== BBR, E3 ubiquitin ligase BIG BROTHER-related in Arabidopsis thaliana ==

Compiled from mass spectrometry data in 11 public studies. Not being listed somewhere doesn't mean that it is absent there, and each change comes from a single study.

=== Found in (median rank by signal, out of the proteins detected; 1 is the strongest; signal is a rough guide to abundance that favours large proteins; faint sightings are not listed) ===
  whole plant  rank 2800 of 10000 (1 study)
  mature pollen  rank 2400 of 3700 (1 study)
  seedling  rank 4100 of 6200 (4 studies, 3400 to 4600)
  root  rank 4900 of 7800 (2 studies, 4600 to 5300)

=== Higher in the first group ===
  phosphate vs phosphate-starved — Arabidopsis thaliana suspension cell cultures — 1.6× (n=4)
  nitrogen starvation vs control with nitrogen — Arabidopsis thaliana Col-0 plants — 4.2× (n=4)
  nitrogen starvation vs control with nitrogen, in atg5 knockout — Arabidopsis thaliana plants — 2.3× (n=4)
  nitrogen starvation vs control with nitrogen, in atg7 knockout — Arabidopsis thaliana plants — 1.6× (n=4)
  carbon starvation vs control with carbon, in atg8 nine-gene mutant — Arabidopsis thaliana plants — 1.6× (n=4)

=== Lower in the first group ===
  carbon starvation vs control with carbon — Arabidopsis thaliana Col-0 plants — 2.7× (n=4)

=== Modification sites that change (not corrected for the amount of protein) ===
  K273 ubiquitination (K-ε-GG) (Q9LT17): dexamethasone (10 µM, 6 h, VND7 induction) vs mock, in VND7-VP16-GR line — 10-day-old Arabidopsis thaliana seedlings — 1.7× higher (n=4)
  S211 and/or S214 phosphorylation (Q9LT17): phosphate vs phosphate-starved — Arabidopsis thaliana suspension cell cultures — quantified only in phosphate (n=4)